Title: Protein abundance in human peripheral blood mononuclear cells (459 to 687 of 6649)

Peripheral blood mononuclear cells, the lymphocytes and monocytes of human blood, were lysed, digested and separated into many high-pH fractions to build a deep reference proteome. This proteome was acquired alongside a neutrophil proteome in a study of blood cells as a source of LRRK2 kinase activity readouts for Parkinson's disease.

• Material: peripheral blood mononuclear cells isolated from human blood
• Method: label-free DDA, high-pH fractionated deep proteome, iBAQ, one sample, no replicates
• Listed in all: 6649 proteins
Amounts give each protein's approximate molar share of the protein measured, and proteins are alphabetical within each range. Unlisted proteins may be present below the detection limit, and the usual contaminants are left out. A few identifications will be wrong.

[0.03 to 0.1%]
ACAA2 (3-ketoacyl-CoA thiolase, mitochondrial); AHNAK (Neuroblast differentiation-associated protein AHNAK); AK3 (GTP:AMP phosphotransferase AK3, mitochondrial); ANXA7 (Annexin A7); APOC2 (Apolipoprotein C-II); ARL8A (ADP-ribosylation factor-like protein 8A); CALU (Calumenin); CAPG (Macrophage-capping protein); CCL5 (C-C motif chemokine 5); CCT2 (T-complex protein 1 subunit beta); CCT6A (T-complex protein 1 subunit zeta); CHCHD3 (MICOS complex subunit MIC19); CLTC (Clathrin heavy chain 1); CNDP2 (Cytosolic non-specific dipeptidase); CRKL (Crk-like protein).
CTSS (Cathepsin S); CYB5R1 (NADH-cytochrome b5 reductase 1); CYRIB (CYFIP-related Rac1 interactor B); DDX17 (Probable ATP-dependent RNA helicase DDX17); DECR1 (2,4-dienoyl-CoA reductase [(3E)-enoyl-CoA-producing], mitochondrial); DNAJC8 (DnaJ homolog subfamily C member 8); DPYSL2 (Dihydropyrimidinase-related protein 2); DUSP3 (Dual specificity protein phosphatase 3); ELANE (Neutrophil elastase); ESD (S-formylglutathione hydrolase); EZR (Ezrin); FAM107B (Protein FAM107B); FHL1 (Four and a half LIM domains protein 1); GLUD1/GLUD2 (Glutamate dehydrogenase 1, mitochondrial); HLA-B (HLA class I histocompatibility antigen, B alpha chain).
HSPE1 (10 kDa heat shock protein, mitochondrial); LMAN2 (Vesicular integral-membrane protein VIP36); LMNB2 (Lamin-B2); LRRFIP1 (Leucine-rich repeat flightless-interacting protein 1); MGLL (Monoglyceride lipase); NAP1L4 (Nucleosome assembly protein 1-like 4); NEXN (Nexilin); NNT (NAD(P) transhydrogenase, mitochondrial); NUTF2 (Nuclear transport factor 2); PA2G4 (Proliferation-associated protein 2G4); PAK2 (Serine/threonine-protein kinase PAK 2); PF4V1 (Platelet factor 4 variant); PIP4K2A (Phosphatidylinositol 5-phosphate 4-kinase type-2 alpha); PSTPIP2 (Proline-serine-threonine phosphatase-interacting protein 2); RAC1 (Ras-related C3 botulinum toxin substrate 1).
RALY (RNA-binding protein Raly); RGCC (Regulator of cell cycle RGCC); RNASE3 (Eosinophil cationic protein); RPL10 (Ribosomal protein L10); RPL9 (Large ribosomal subunit protein uL6); RPN1 (Dolichyl-diphosphooligosaccharide--protein glycosyltransferase subunit 1); RPS24 (Small ribosomal subunit protein eS24); RPS5 (Small ribosomal subunit protein uS7); SKAP2 (Src kinase-associated phosphoprotein 2); SNRPG/SNRPGP15 (Small nuclear ribonucleoprotein G); SPTLC2 (Serine palmitoyltransferase 2); SRP9 (Signal recognition particle 9 kDa protein); SRSF6 (Serine/arginine-rich splicing factor 6); SSBP1 (Single-stranded DNA-binding protein, mitochondrial); STX7 (Syntaxin-7).
SULT1A1/SULT1A2 (Sulfotransferase 1A1); TBXAS1 (Thromboxane-A synthase); TSN (Translin); UQCRB (Cytochrome b-c1 complex subunit 7); VAMP8 (Vesicle-associated membrane protein 8); VDAC1 (Non-selective voltage-gated ion channel VDAC1); VDAC2 (Non-selective voltage-gated ion channel VDAC2); YBX1 (Y-box-binding protein 1).

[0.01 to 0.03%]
A0A096LNH5; ABHD14B (Putative protein-lysine deacylase ABHD14B); ALDH9A1 (4-trimethylaminobutyraldehyde dehydrogenase); ALYREF (THO complex subunit 4); AP1B1 (AP-1 complex subunit beta-1); ARF4 (ADP-ribosylation factor 4); ARHGAP1 (Rho GTPase-activating protein 1); ARHGAP45 (Rho GTPase-activating protein 45); ARL6IP5 (PRA1 family protein 3); ATP5F1C (ATP synthase F(1) complex subunit gamma, mitochondrial); ATP5PB (ATP synthase peripheral stalk subunit b, mitochondrial); ATP5PO (ATP synthase peripheral stalk subunit OSCP, mitochondrial); BACC1 (BPTF associated chromatin complex component 1); BID (BH3-interacting domain death agonist); BOLA2 (BolA-like protein 2).
C1QBP (Complement component 1 Q subcomponent-binding protein, mitochondrial); CAMK1 (Calcium/calmodulin-dependent protein kinase type 1); CAMP (Cathelicidin antimicrobial peptide); CASP1 (Caspase-1); CBR1 (Carbonyl reductase [NADPH] 1); CCT7 (T-complex protein 1 subunit eta); CD44 (CD44 antigen); CDC37 (Hsp90 co-chaperone Cdc37); CES1 (Liver carboxylesterase 1); CLTB (Clathrin light chain B); COX5A (Cytochrome c oxidase subunit 5A, mitochondrial); CZIB (CXXC motif containing zinc binding protein); DAD1 (Dolichyl-diphosphooligosaccharide--protein glycosyltransferase subunit DAD1); DBN1 (Drebrin); DDOST (Dolichyl-diphosphooligosaccharide--protein glycosyltransferase 48 kDa subunit).
DEK (Protein DEK); DHRS7 (Dehydrogenase/reductase SDR family member 7); DIAPH1 (Protein diaphanous homolog 1); DLST (Dihydrolipoyllysine-residue succinyltransferase component of 2-oxoglutarate dehydrogenase complex, mitochondrial); DNAJB11 (DnaJ homolog subfamily B member 11); DNM1L (Dynamin-1-like protein); DSTN (Destrin); ECH1 (Delta(3,5)-Delta(2,4)-dienoyl-CoA isomerase, mitochondrial); EEF1G (Elongation factor 1-gamma); ELAVL1 (ELAV-like protein 1); ENSA (Alpha-endosulfine); ETHE1 (Persulfide dioxygenase ETHE1, mitochondrial); FAM162A (Protein FAM162A); FBL (rRNA 2'-O-methyltransferase fibrillarin); FH (Fumarate hydratase, mitochondrial).
FKBP3 (Peptidyl-prolyl cis-trans isomerase FKBP3); FUBP1 (Far upstream element-binding protein 1); GCA (Grancalcin); GDI1 (Rab GDP dissociation inhibitor alpha); GLIPR2 (Golgi-associated plant pathogenesis-related protein 1); GNAQ (Guanine nucleotide-binding protein G(q) subunit alpha); GNLY (Granulysin); GPD2 (Glycerol-3-phosphate dehydrogenase, mitochondrial); GRAP2 (GRB2-related adapter protein 2); GRHPR (Glyoxylate reductase/hydroxypyruvate reductase); HADHA (Trifunctional enzyme subunit alpha, mitochondrial); HLA-DRA (HLA class II histocompatibility antigen, DR alpha chain); HNRNPAB (Heterogeneous nuclear ribonucleoprotein A/B); HNRNPF (Heterogeneous nuclear ribonucleoprotein F); HNRNPM (Heterogeneous nuclear ribonucleoprotein M).
HPCAL1/HPCA (Hippocalcin-like protein 1); HPRT1 (Hypoxanthine-guanine phosphoribosyltransferase); HPSE (Heparanase); HSD17B10 (3-hydroxyacyl-CoA dehydrogenase type-2); IDH1 (Isocitrate dehydrogenase [NADP] cytoplasmic); ILF3 (Interleukin enhancer-binding factor 3); IMMT (MICOS complex subunit MIC60); IQGAP2 (Ras GTPase-activating-like protein IQGAP2); ITGA6 (Integrin alpha-6); KHDRBS1 (KH domain-containing, RNA-binding, signal transduction-associated protein 1); KIF2A (Kinesin-like protein KIF2A); LAMP1 (Lysosome-associated membrane glycoprotein 1); LAP3 (Cytosol aminopeptidase); LCP2 (Lymphocyte cytosolic protein 2); LRRC59 (Leucine-rich repeat-containing protein 59).
LSM6 (U6 snRNA-associated Sm-like protein LSm6); LTA4H (Leukotriene A-4 hydrolase); LTBP1 (Latent-transforming growth factor beta-binding protein 1); LTF (Lactotransferrin); M6PR (Cation-dependent mannose-6-phosphate receptor); MAPK1 (Mitogen-activated protein kinase 1); MAPRE1 (Microtubule-associated protein RP/EB family member 1); MBNL1 (Muscleblind-like protein 1); MECP2 (Methyl-CpG-binding protein 2); MPDU1 (Mannose-P-dolichol utilization defect 1 protein); MTHFD1 (C-1-tetrahydrofolate synthase, cytoplasmic); MYDGF (Myeloid-derived growth factor); NAPA (Alpha-soluble NSF attachment protein); NDUFA8 (NADH dehydrogenase [ubiquinone] 1 alpha subcomplex subunit 8); NONO (Non-POU domain-containing octamer-binding protein).
NUDT5 (ADP-sugar pyrophosphatase); OSTF1 (Osteoclast-stimulating factor 1); PDCD4 (Programmed cell death protein 4); PDCD6IP (Programmed cell death 6-interacting protein); PDLIM7 (PDZ and LIM domain protein 7); PECAM1 (Platelet endothelial cell adhesion molecule); PFKP (ATP-dependent 6-phosphofructokinase, platelet type); PGLS (6-phosphogluconolactonase); PGM1 (Phosphoglucomutase-1); PGM2 (Phosphopentomutase); PHB2 (Prohibitin-2); POTEE (POTE ankyrin domain family member E); PPA1 (Inorganic pyrophosphatase); PPM1A (Protein phosphatase 1A); PPP2R1A (Serine/threonine-protein phosphatase 2A 65 kDa regulatory subunit A alpha isoform).
PRDX4 (Peroxiredoxin-4); PRKACB (cAMP-dependent protein kinase catalytic subunit beta); PSMA1 (Proteasome subunit alpha type-1); PSMA6 (Proteasome subunit alpha type-6); PSMB8 (Proteasome subunit beta type-8); PSMB9 (Proteasome subunit beta type-9); PSMC6 (26S proteasome regulatory subunit 10B); PYGB (Glycogen phosphorylase, brain form); RAB5C (Ras-related protein Rab-5C); RAP2B (Ras-related protein Rap-2b); RASGRP2 (RAS guanyl-releasing protein 2); RBBP4 (Histone-binding protein RBBP4); RBM3 (RNA-binding protein 3); RBM8A (RNA-binding protein 8A); RCSD1 (CapZ-interacting protein).
RPA3 (Replication protein A 14 kDa subunit); RPL19 (Large ribosomal subunit protein eL19); RPL28 (Large ribosomal subunit protein eL28); RPL30 (Large ribosomal subunit protein eL30); RPL32 (Large ribosomal subunit protein eL32); RPL34 (Large ribosomal subunit protein eL34); RPL36 (Large ribosomal subunit protein eL36); RPS10-NUDT3 (Small ribosomal subunit protein eS10); RPS26/RPS26P11 (Small ribosomal subunit protein eS26); RTN4 (Reticulon-4); SARNP (SAP domain-containing ribonucleoprotein); SEC11A (Signal peptidase complex catalytic subunit SEC11A); SEC22B (Vesicle-trafficking protein SEC22b); SEPTIN2 (Septin-2); SERPINB6 (Serpin B6).
SF3B5 (Splicing factor 3B subunit 5); SFPQ (Splicing factor, proline- and glutamine-rich); SH3KBP1 (SH3 domain-containing kinase-binding protein 1); SLC25A24 (Mitochondrial adenyl nucleotide antiporter SLC25A24); SND1 (Staphylococcal nuclease domain-containing protein 1); SNRPD3 (Small nuclear ribonucleoprotein Sm D3); SNRPF (Small nuclear ribonucleoprotein F); SSR1 (Translocon-associated protein subunit alpha); STIM1 (Stromal interaction molecule 1); SYNCRIP (Heterogeneous nuclear ribonucleoprotein Q); TCP1 (T-complex protein 1 subunit alpha); TES (Testin); TGFB1 (Transforming growth factor beta-1 proprotein); TMED10 (Transmembrane emp24 domain-containing protein 10); TMEM109 (Voltage-gated monoatomic cation channel TMEM109).
TSTD1 (Thiosulfate:glutathione sulfurtransferase); TUBA8 (Tubulin alpha-8 chain); TXNL1 (Thioredoxin-like protein 1); UBA1 (Ubiquitin-like modifier-activating enzyme 1); UGP2 (UTP--glucose-1-phosphate uridylyltransferase); UNC13D (Protein unc-13 homolog D); UQCRC1 (Cytochrome b-c1 complex subunit 1, mitochondrial); UQCRC2 (Cytochrome b-c1 complex subunit 2, mitochondrial); VAMP3 (Vesicle-associated membrane protein 3); VPS29 (Vacuolar protein sorting-associated protein 29); WARS1 (Tryptophan--tRNA ligase, cytoplasmic).